# HCAR, 7-hydroxymethyl chlorophyll a reductase, chloroplastic, Arabidopsis thaliana

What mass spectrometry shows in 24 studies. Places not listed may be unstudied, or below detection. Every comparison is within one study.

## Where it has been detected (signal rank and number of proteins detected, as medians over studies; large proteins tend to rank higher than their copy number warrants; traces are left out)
seed [rank 1000 of 4400 (2 studies, 500 to 1600)]
shoot [rank 1500 of 3700 (3 studies, 840 to 3900)]
dry seed [rank 1300 of 2800 (1 study)]
leaf [rank 1700 of 3500 (4 studies, 1600 to 2400)]
seedling [rank 2500 of 5100 (6 studies, 1600 to 4100)]
whole plant [rank 2900 of 4600 (3 studies, 1900 to 5500)]

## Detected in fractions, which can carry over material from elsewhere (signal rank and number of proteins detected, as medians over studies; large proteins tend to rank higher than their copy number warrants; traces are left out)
leaf, chloroplasts [rank 190 of 1400 (1 study)]
shoot, thylakoids [rank 370 of 2600 (1 study)]
seed, polysomes [rank 850 of 5300 (1 study)]
seed, monosomes [rank 1800 of 6300 (1 study)]

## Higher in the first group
24 h white light vs 0 h (etiolated), in whole seedlings of Arabidopsis thaliana Col-0 grown 3 days in the dark: 3.5× (n=3)
48 h white light vs 0 h (etiolated), in whole seedlings of Arabidopsis thaliana Col-0 grown 3 days in the dark: 3.5× (n=3)
72 h white light vs 0 h (etiolated), in whole seedlings of Arabidopsis thaliana Col-0 grown 3 days in the dark: 3× (n=3)

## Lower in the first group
imbibed (48 h) vs after-ripened seeds, monosomal fraction, in seeds of Arabidopsis thaliana accession Col-0: 5.3× (n=3)
imbibed (48 h) vs freshly harvested seeds, polysomal fraction, in seeds of Arabidopsis thaliana accession Col-0: 8.8× (n=3)
imbibed (48 h) vs after-ripened seeds, monosomal fraction, in seeds of Arabidopsis thaliana accession Cvi-0: 2.4× (n=3)
150 mM NaCl for 2 days vs untreated, in Col-0, in seedlings of Arabidopsis thaliana Col-0: 2.4× (n=3)
nitrogen starvation vs control with nitrogen, in Arabidopsis thaliana Col-0 plants: 2.1× (n=4)